== Sus scrofa NAXE NAD(P)H-hydrate epimerase ==

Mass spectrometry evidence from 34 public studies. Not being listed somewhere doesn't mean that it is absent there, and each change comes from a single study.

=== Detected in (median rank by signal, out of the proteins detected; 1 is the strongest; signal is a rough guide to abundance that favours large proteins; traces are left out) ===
  fermented sausage (Sus scrofa with Lactococcus lactis) — no. 91 of 1900 (1 study)
  pancreas — no. 530 of 6500 (2 studies, 420 to 640)
  lung — no. 530 of 4600 (1 study)
  liver — no. 560 of 3700 (2 studies, 410 to 700)
  longissimus dorsi muscle — no. 650 of 5100 (1 study)
  left ventricle — no. 700 of 5000 (1 study)
  caudate nucleus — no. 730 of 5100 (1 study)
  right ventricle — no. 730 of 5000 (1 study)
  heart left ventricle — no. 560 of 2400 (2 studies, 310 to 800)
  left atrium — no. 820 of 5200 (1 study)
  cerebral cortex — no. 810 of 4600 (1 study)
  heart — no. 510 of 1700 (3 studies, 510 to 900)
  right atrium — no. 970 of 5200 (1 study)
  sperm — no. 600 of 1800 (1 study)
  pancreatic ductal organoids — no. 1400 of 8300 (1 study)
  retina — no. 430 of 650 (1 study)
  artery — no. 860 of 2100 (1 study)
  ileum — no. 1100 of 3300 (1 study)
  skeletal muscle — no. 980 of 2600 (2 studies, 790 to 1200)
  anterior pituitary cells — no. 1600 of 6400 (1 study)
  distal colon — no. 1200 of 3200 (1 study)
  heart — no. 760 of 1400 (1 study)
  sperm — no. 850 of 1700 (1 study)
  adenohypophysis — no. 1100 of 2600 (1 study)
  proximal colon — no. 1300 of 3500 (1 study)
  vocal fold — no. 1000 of 1600 (1 study)
  peripheral blood mononuclear cells — no. 1400 of 2800 (1 study)
  lung lower lobe — no. 1500 of 3200 (1 study)
  skeletal muscle (thigh) — no. 1100 of 1700 (1 study)
  lung — no. 1700 of 4200 (2 studies, 1400 to 2000)
  liver — no. 1100 of 1500 (1 study)
  lung upper lobe — no. 1500 of 2900 (1 study)
  IPEC-J2 cells — no. 1300 of 2000 (1 study)
  IPEC-J2 cells (Sus scrofa with Salmonella enterica) — no. 1300 of 2100 (1 study)
  muscle satellite cells — no. 1500 of 2700 (1 study)
  stomach pylorus — no. 1600 of 3000 (1 study)
  granulosa cells — no. 2000 of 4300 (1 study)
  airway leukocytes — no. 1500 of 2400 (1 study)
  kidney — no. 2000 of 3300 (1 study)
  endometrium — no. 3300 of 5100 (1 study)

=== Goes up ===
  6 months vs 0 months old, large-body Lijiang pigs, in longissimus dorsi muscle of large-body Lijiang pigs: 2.4-fold (n=3)
  6 months vs 0 months old, small-body Lijiang pigs, in longissimus dorsi muscle of small-body Lijiang pigs: 2.3-fold (n=3)